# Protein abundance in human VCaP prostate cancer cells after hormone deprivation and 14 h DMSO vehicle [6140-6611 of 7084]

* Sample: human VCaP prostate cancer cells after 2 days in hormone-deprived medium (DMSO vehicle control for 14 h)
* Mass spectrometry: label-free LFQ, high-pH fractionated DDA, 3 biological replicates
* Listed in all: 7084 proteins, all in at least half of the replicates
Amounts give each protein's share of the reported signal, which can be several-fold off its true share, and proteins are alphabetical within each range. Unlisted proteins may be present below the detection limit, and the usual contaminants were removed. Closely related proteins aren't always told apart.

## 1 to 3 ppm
* ABCB8
* ABCC10
* ABRACL
* ACTR6
* ADAM15
* ADPRH
* AFG1L
* ALDH1A3
* ALG8
* ALKBH4
* ALKBH8
* ALPK3
* ALS2
* AMMECR1L
* ANAPC10
* ANO10
* ANTXR1
* AP1S3
* AP4B1
* APAF1
* APOBEC3B
* APPBP2
* ARFRP1
* ARHGEF10L
* ARHGEF18
* ARHGEF37
* ARL6
* ARNT2
* ASXL2
* ATN1
* AURKB
* B3GALT5
* BBS2
* BBX
* BCKDK
* BDP1
* BHMT
* BMP2K
* BMPR1B
* BPGM
* BTBD9
* BUB1B
* C19orf25
* C1orf43
* C2orf72
* C6orf120
* CA5B
* CADPS2
* CAMK2G
* CASP6
* CBFA2T2
* CBL
* CCDC106
* CCDC125
* CCDC149
* CCNB1
* CDC25C
* CDCA8
* CDK14
* CDK16
* CDK5RAP1
* CDKAL1
* CDKN2AIPNL
* CDR2L
* CENATAC
* CENPI
* CENPL
* CENPM
* CENPQ
* CENPT
* CHFR
* CINP
* CLASRP
* CNKSR1
* CNOT6L
* COMMD1
* COPRS
* COX19
* CPAMD8
* CPEB4
* CPTP
* CRABP2
* DAPK1
* DAPK3
* DCAF16
* DDB2
* DEF6
* DENND2D
* DENND4B
* DERL2
* DHRS7B
* DLG5
* DMTN
* DMXL2
* DNAJB4
* DOCK6
* DOLK
* DOP1A
* DOT1L
* DROSHA
* DTNBP1
* DTX2
* DVL1
* DYNC2I1
* E2F4
* E4F1
* EHD3
* EIF1B
* ELF1
* ELL2
* EMC4
* EMC9
* ENG
* ENSP00000309757.6
* ENSP00000354519.2
* ENSP00000396527.2
* ENSP00000419062.1
* ENSP00000420624.1
* ENSP00000421130.1
* ENSP00000427385.1
* ENSP00000479802.1
* ENSP00000492960.1
* ENSP00000494964.1
* ETV6
* EXT1
* F8A1
* FAM111B
* FAM219B
* FAM3A
* FAM3B
* FAM89B
* FASTKD1
* FBH1
* FBLIM1
* FBXO28
* FBXO42
* FBXW11
* FBXW2
* FBXW5
* FBXW8
* FBXW9
* FEM1B
* FLCN
* FLVCR1
* FNDC3B
* FSCN1
* GALNT11
* GAS2L1
* GATC
* GEMIN7
* GFOD2
* GINS4
* GLYATL1
* GMNN
* GOLGA7
* GPAM
* GPBP1
* GPRIN2
* GPT2
* GSN
* GSTA4
* HAUS3
* HAUS8
* HCFC2
* HERPUD1
* HEXD
* HGSNAT
* HLA-A
* HMGN4
* HPN
* HPS5
* HS2ST1
* HTD2
* HTRA3
* ICOSLG
* IFNAR1
* IFT52
* IGSF3
* ILRUN
* INPP1
* INTS15
* IQGAP3
* ISG20L2
* JAG1
* KAT14
* KAZN
* KBTBD7
* KCTD21
* KDF1
* KLHL22
* KLRG2
* KMT5A
* LATS1
* LIG4
* LMCD1
* LONP2
* LPGAT1
* LPIN3
* LRRC26
* LRRC8D
* LRRC9
* LSM5
* LYRM1
* LYSMD1
* MAGED1
* MAP2K5
* MAP3K5
* MAPDA
* MARCHF6
* MATK
* MED20
* MED7
* MELK
* METAP1D
* METTL15
* METTL17
* METTL5
* MEX3C/MEX3B
* MIB2
* MIEN1
* MIER3
* MIS12
* MKRN1
* MLLT6
* MOB2
* MOB3A
* MOCS1
* MOCS2
* MRM2
* MRNIP
* MRPL35
* MRPL52
* MRTFB
* MTFR1
* MTRF1
* MTX3
* NADK
* NCAPH2
* NCOA4
* NDEL1
* NEBL
* NECTIN3
* NECTIN4
* NEPRO
* NFATC2IP
* NFKBIB
* NHSL3
* NKAPD1
* NME4
* NOS1
* NR2C1
* NRP1
* NSL1
* NSMCE1
* NTM
* NUDT12
* NUMBL
* OAT
* ORC1
* PAFAH2
* PANK1
* PAQR4
* PARP16
* PBX3
* PDLIM3
* PEX13
* PEX3
* PHF21A
* PHYH
* PHYKPL
* PI4K2B
* PIGA
* PIK3CA
* PLA1A
* PLA2G4F
* PLAAT3
* PLCB1
* PLEKHG3
* PLPP5
* PNPLA6
* POLR3GL
* POLR3H
* POMK
* POT1
* PPDPF
* PPP1R3D
* PPP2R5B
* PRDM15
* PRDM2
* PRKAR1B
* PRSS8
* PTGES
* PTP4A2
* PTPRN2
* PWWP2B
* PWWP3A
* R3HCC1
* R3HDM1
* RAB19
* RAB30
* RAB33B
* RAB36
* RAMAC
* RAPGEF2
* RAVER2
* RFK
* RFNG
* RFXAP
* RIMS2
* RNF135
* ROGDI
* RPL36A
* RPS6KC1
* RSL24D1
* RSRC1
* SASH1
* SASS6
* SDHAF2
* SDHAF4
* SDK1
* SECISBP2
* SECISBP2L
* SELENOF
* SELENOO
* SELENOT
* SENP8
* SEPSECS
* SERAC1
* SETD1B
* SFXN5
* SH3YL1
* SHFL
* SHROOM1
* SIDT2
* SIRT5
* SKIL
* SLC10A5
* SLC15A4
* SLC25A18
* SLC25A29
* SLC26A11
* SLC27A1
* SLC43A1
* SLC45A3
* SLC4A2
* SLC5A6
* SMAD1
* SMAD3
* SMIM20
* SMPD2
* SMUG1
* SMYD4
* SNAPC2
* SNAPC4
* SNRNP35
* SNX16
* SORBS3
* SORT1
* SP2
* SPC25
* SPIN2A/SPIN2B
* SPPL2B
* STEAP3
* STIM2
* STON2
* STX10
* STXBP6
* SUFU
* SUPT3H
* SURF1
* SUV39H2
* SVIP
* TADA1
* TAF3
* TANGO2
* TANGO6
* TAP2
* TARBP1
* TARBP2
* TASOR2
* TATDN2
* TAX1BP3
* TBC1D22B
* TDRD3
* TENT2
* THAP9
* TMC6
* TMCO6
* TMEM120A
* TMEM135
* TMEM161B
* TMEM164
* TMEM167B
* TMEM184A
* TMEM238
* TMEM79
* TMEM87B
* TMEM94
* TNFAIP3
* TNK2
* TOB1
* TOP3B
* TP53I3
* TPCN2
* TPRG1L
* TRAF3
* TRAF4
* TRAF6
* TRDMT1
* TRERF1
* TRIM11
* TRIM27
* TRIM47
* TRIP10
* TRNAU1AP
* TRPC4AP
* TTC14
* TTC21B
* TTC33
* TTF2
* TTL
* TUBGCP5
* TUFT1
* TXNRD3
* UBE2Q2
* UBTD2/UBTD1
* UPF3A
* UQCC6
* USP33
* USP37
* UXT
* VASN
* VMA22
* WDR20
* WDR41
* WDR73
* WDR76
* WEE1
* WHR1
* XKR7
* XYLT1
* YIPF1
* ZBED5
* ZBTB1
* ZBTB14
* ZBTB5
* ZBTB9
* ZFP82
* ZMYM1
* ZNF121
* ZNF136
* ZNF264
* ZNF280C
* ZNF281
* ZNF362
* ZNF414
* ZNF503
* ZNF525
* ZNF623
* ZNF704
* ZNF718
* ZNF768
* ZNF772
* ZNF784
* ZNF791
* ZNF827
* ZNF845
* ZNF888
* ZNHIT6
* ZSCAN18
* ZSWIM9
* ZXDC